Title: 1700017B05Rik (RIKEN cDNA 1700017B05 gene) in Mus musculus

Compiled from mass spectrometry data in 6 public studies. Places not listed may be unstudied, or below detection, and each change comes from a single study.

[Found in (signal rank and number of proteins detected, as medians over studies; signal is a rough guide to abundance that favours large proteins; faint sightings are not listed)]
• B cells	rank 3400 of 7500 (1 study)
• astrocytes	rank 3500 of 6200 (1 study)
• microglia	rank 3400 of 5800 (2 studies, 3400 to 3500)

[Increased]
• splenic CD23+ B cells from mice, purified and stimulated in vitro | TLR9 ligand added vs none, in wild-type B cells stimulated with anti-IgM and anti-CD40 | 2.4-fold (n=4)
• splenic CD23+ B cells from mice, purified and stimulated in vitro | TLR9 ligand added vs none, in Rock1 knockout B cells stimulated with anti-IgM and anti-CD40 | 2.2-fold (n=4)

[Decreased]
• cultured primary mouse mast cells | IgE and IL-33 vs untreated | 1.8-fold (n=4)
• cultured primary mouse mast cells | IgE, IL-4 and IL-33 vs untreated | 1.9-fold (n=4)

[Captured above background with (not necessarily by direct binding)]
• streptavidin pull-downs from mouse embryonic stem cells expressing a p300 proximity-labelling fusion | biotin-labelled p300 proximity pull-down vs no-biotin control | quantified only in Plus biotin (n=6)
• pull-downs with avidin beads from mouse liver lysate | RACK2 pull-down vs beads without RACK2, both with 10 uM KIKIC peptide | 2.2-fold (n=2)